Title: Vitis vinifera Dihydrolipoamide acetyltransferase component of pyruvate dehydrogenase complex (VIT_01s0011g03380) [F6HFN8]

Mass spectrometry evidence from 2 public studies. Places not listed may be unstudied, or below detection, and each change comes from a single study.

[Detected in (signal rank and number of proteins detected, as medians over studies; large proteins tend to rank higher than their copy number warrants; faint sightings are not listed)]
* young leaf  rank 1000 of 2400 (1 study)
* young leaf (Vitis vinifera with Grapevine red blotch virus)  rank 1200 of 2400 (1 study)
* berry mesocarp  rank 940 of 1400 (1 study)
* leaf  rank 1700 of 2900 (1 study)
* leaf (Vitis vinifera with Grapevine red blotch virus)  rank 1700 of 3000 (1 study)
* leaf petiole (Vitis vinifera with Grapevine red blotch virus)  rank 2500 of 4000 (1 study)
* leaf petiole  rank 2600 of 3900 (1 study)